**Metabolite changes in Plasmodium falciparum-infected red blood cells after AZD0156 treatment**

Magnetically purified red blood cells infected with Plasmodium falciparum 3D7 were treated for 2.5 hours with AZD0156 at ten times its inhibitory concentration, or left untreated, and polar metabolites were compared by LC-MS. AZD0156 was made as an inhibitor of the human ATM kinase but potently inhibits the parasite's phosphatidylinositol 4-kinase, which governs membrane and vesicle trafficking.

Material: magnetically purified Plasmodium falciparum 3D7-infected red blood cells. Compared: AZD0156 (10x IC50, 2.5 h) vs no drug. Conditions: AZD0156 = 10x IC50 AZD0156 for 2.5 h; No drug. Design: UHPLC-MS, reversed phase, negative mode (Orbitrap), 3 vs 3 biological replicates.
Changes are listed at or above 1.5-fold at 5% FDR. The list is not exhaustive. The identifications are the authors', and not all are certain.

Of 193 compounds compared, 8 were higher and 20 lower in “AZD0156” than in “No drug”.

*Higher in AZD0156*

| compound | fold |
| --- | --- |
| Uridine | 3.4× |
| Deoxyribose phosphate | 2.2× |
| Decanoyl-CoA | 1.8× |
| 2-Oxo-4-methylthiobutanoic acid | 1.7× |
| dCDP | 1.7× |
| Guanosine | 1.7× |
| Succinic acid or Methylmalonic acid | 1.6× |
| CDP | 1.6× |

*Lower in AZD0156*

| compound | fold |
| --- | --- |
| Pro-Asp | 4× |
| His-Val-Asp-Asp | 3.4× |
| Pipecolic acid | 3.3× |
| Pro-Val-Asn-Phe | 3.2× |
| Pro-Glu | 3.1× |
| Val-Asp | 3× |
| Pro-Glu-Glu | 2.9× |
| Lysine | 2.8× |
| Ser-Asp-Leu | 2.8× |
| Asp-Leu-His | 2.6× |
| Asp-Leu-Ser | 2.4× |
| Acetyllysine | 2.3× |
| N-Acetylornithine | 2.2× |
| Fumaric acid | 1.9× |
| Xanthosine | 1.8× |
| Ser-Asp | 1.7× |
| S-Ribosylhomocysteine | 1.6× |
| Maleic acid | 1.6× |
| Malic acid | 1.6× |
| N-Acetylglutamine | 1.6× |

Half the decreases are short peptides such as Pro-Asp and His-Val-Asp-Asp, of the kind the parasite produces by digesting host hemoglobin, which points to reduced hemoglobin uptake or breakdown. Lysine, pipecolic acid and some acetylated amino acids also fall. Uridine, deoxyribose phosphate and two cytidine nucleotides, dCDP and CDP, rise.